Proc (Vitamin K-dependent protein C), Mus musculus

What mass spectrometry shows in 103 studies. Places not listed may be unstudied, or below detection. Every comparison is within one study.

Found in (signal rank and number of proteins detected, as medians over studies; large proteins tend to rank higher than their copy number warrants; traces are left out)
  blood serum | #130 of 680 (4 studies, 110 to 330)
  ascites | #270 of 1500 (2 studies, 170 to 370)
  efferent mesenteric lymph | #160 of 350 (1 study)
  afferent mesenteric lymph | #160 of 330 (1 study)
  blood plasma | #190 of 460 (19 studies, middle half 160 to 210)
  synovial fluid | #400 of 2000 (1 study)
  blood plasma (Mus musculus with Candida albicans) | #170 of 300 (1 study)
  cerebrospinal fluid | #620 of 1900 (3 studies, 610 to 910)
  urine | #630 of 1300 (2 studies, 270 to 990)
  tear fluid | #650 of 1300 (2 studies, 520 to 770)
  hepatocytes | #2000 of 7100 (2 studies, 1800 to 2300)
  quadriceps muscle | #1800 of 4000 (1 study)
  kidney tubules | #2600 of 6600 (1 study)
  adipose tissue | #2800 of 6500 (1 study)
  subcutaneous adipose tissue | #3400 of 8700 (1 study)
  liver | #2800 of 5700 (47 studies, middle half 2100 to 3500)
  sciatic nerve | #3100 of 6700 (2 studies, 1400 to 4800)
  visceral adipose tissue | #3600 of 8700 (1 study)
  brown adipose tissue | #3700 of 7900 (1 study)
  subcutaneous white adipose tissue | #3600 of 6900 (2 studies, 3300 to 4000)
  thoracic aorta | #4500 of 7900 (1 study)
  spleen | #4600 of 7400 (4 studies, 4100 to 5600)
  kidney | #5500 of 11000 (1 study)
  lung | #5200 of 9100 (3 studies, 2400 to 5900)
  colon | #5000 of 7500 (1 study)
  brain | #7200 of 11000 (1 study)

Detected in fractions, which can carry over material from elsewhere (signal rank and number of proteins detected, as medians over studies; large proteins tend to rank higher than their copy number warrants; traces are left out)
  blood plasma, extracellular vesicles | #160 of 1700 (2 studies, 23 to 310)
  primary hepatocytes, culture medium | #240 of 2900 (1 study)
  blood serum, depleted of abundant proteins | #130 of 780 (3 studies, 130 to 230)
  blood serum, HDL | #150 of 610 (1 study)
  reprogrammed hepatocytes, culture medium | #430 of 1700 (1 study)

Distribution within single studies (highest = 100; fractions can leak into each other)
  liver 100, kidney 34, brain 17
  sciatic nerve 100, paw skin 11, dorsal root ganglion 10

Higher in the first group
  blood plasma of TCRα-deficient mice | Candida albicans infection vs naive, in TCRα-deficient mice | 1.5× (n=6)
  blood plasma of 8-week-old TCRα-knockout mice | yeast infection (72 h) vs naive, in TCRα-knockout mice | 1.5× (n=6)
  mitochondria isolated from liver of adult C3H/HeJ mice | DEN-induced tumor vs saline-treated liver | 1.6× (n=8)
  mitochondria isolated from liver of adult C3H/HeJ mice | DEN-induced tumor vs nontumor tissue of DEN-treated mice | 1.6× (n=9)
  pancreas of mice | cerulein-induced acute pancreatitis vs sham | 2.6× (n=6)
  primary hepatocytes isolated from liver of adult male C57BL/6NTac mice and 2D-cultured vs liver of adult male C57BL/6NTac mice | 24 h 2D culture of primary hepatocytes vs whole liver | 1.7× (n=8)
  back skin of adult mice | imiquimod with vehicle gel vs vehicle gel only | 2.4× (n=6)
  spleen of C57BL/6J mice | 8 weeks vs 4 weeks of age | 1.6× (n=10)
  tear fluid of C57BL/6 mice | female vs male, in aged mice | 2.5× (n=9)
  24 h urine collections from adult LRP2(fl/fl);apoE-Cre mice | proximal tubule megalin deletion vs Cre-negative control, before cardiac arrest and CPR | 14× (n=2)

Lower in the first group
  blood plasma of C57BL/6J wild-type mice | Candida albicans infection vs naive, in wild-type mice | 1.7× (n=6)
  blood plasma of 8-week-old C57BL/6J wild-type mice | yeast infection (72 h) vs naive, in wild-type mice | 1.7× (n=6)
  blood plasma of haptoglobin-knockout mice | 12 days after Trypanosoma brucei brucei infection vs before infection, in haptoglobin-knockout mice | 1.8× (n=3)
  liver of male C57BL/6 mice | CCl4 vs olive oil control | 1.4× (n=3)
  liver of mice | liver-specific Lonp1 knockout vs wild type | 2× (n=3)
  liver of male C57BL/6J mice | cold (5 °C) vs thermoneutral (30 °C), 3 weeks | 2.6× (n=8)
  conditioned medium of cultured pancreatic cancer cells derived from KPCP mouse tumors | BB94 vs DMSO | 2× (n=3)

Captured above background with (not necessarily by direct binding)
  lysosome immunoprecipitates from liver of adult mice | LysoTag (L+) lysosome IP vs control (L-) IP | 41× (n=3)

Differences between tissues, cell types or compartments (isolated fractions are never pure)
  Mus musculus | kidney vs brain | 2× higher (n=2)
  Mus musculus | liver vs brain | 5.9× higher (n=2)